Title: VCL, Vinculin, Gallus gallus

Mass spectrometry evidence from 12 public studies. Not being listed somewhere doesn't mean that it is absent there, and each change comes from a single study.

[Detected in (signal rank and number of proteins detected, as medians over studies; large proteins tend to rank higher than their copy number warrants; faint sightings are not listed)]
embryonic fibroblasts [no. 10 of 2300 (1 study)]
DF-1 cells [no. 29 of 2800 (1 study)]
DF-1 cells (Gallus gallus with Infectious bursal disease virus) [no. 32 of 2900 (1 study)]
skeletal muscle [no. 120 of 1000 (1 study)]
bursa of Fabricius (Gallus gallus with Reticuloendotheliosis virus) [no. 330 of 5600 (1 study)]
breast muscle [no. 200 of 840 (2 studies, 160 to 240)]
blood plasma [no. 200 of 660 (1 study)]
midbrain [no. 1100 of 5800 (1 study)]
liver [no. 810 of 3300 (2 studies, 520 to 1100)]
brain [no. 1300 of 6300 (1 study)]
DT40 cells [no. 2800 of 6100 (1 study)]

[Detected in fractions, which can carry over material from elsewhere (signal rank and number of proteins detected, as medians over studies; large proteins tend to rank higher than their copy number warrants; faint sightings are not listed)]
pectoralis major muscle, sarcoplasmic reticulum [no. 230 of 1700 (1 study)]